Mesocricetus auratus Ndufs1 – NADH-ubiquinone oxidoreductase 75 kDa subunit mitochondrial [A0A1U7QPW6]

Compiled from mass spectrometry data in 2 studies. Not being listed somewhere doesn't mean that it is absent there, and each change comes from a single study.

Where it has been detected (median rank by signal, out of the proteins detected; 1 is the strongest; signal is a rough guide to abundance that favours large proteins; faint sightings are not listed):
* inferior colliculus  rank 100 of 5000 (1 study)
* BHK-21 cells  rank 260 of 7000 (1 study)

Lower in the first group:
* hamster BHK-21 fibroblast cells; 4 °C cold exposure vs 37 °C: 1.4-fold (n=4)